**Bos taurus PDCL3 Phosducin-like protein 3**

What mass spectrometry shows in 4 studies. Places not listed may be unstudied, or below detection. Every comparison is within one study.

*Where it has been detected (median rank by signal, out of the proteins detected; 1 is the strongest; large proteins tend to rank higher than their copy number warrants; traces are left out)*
• MDBK cells	rank 1100 of 3100 (1 study)
• MDBK cells (Bos taurus with Caprine alphaherpesvirus 1)	rank 1100 of 3100 (1 study)
• testis	rank 2700 of 4400 (1 study)
• kidney	rank 3000 of 5200 (1 study)

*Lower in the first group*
• primary bovine myoblast lines derived from skeletal muscle and expanded in culture | conventional differentiation medium vs undifferentiated myoblasts in myoblast medium | 2× (n=2)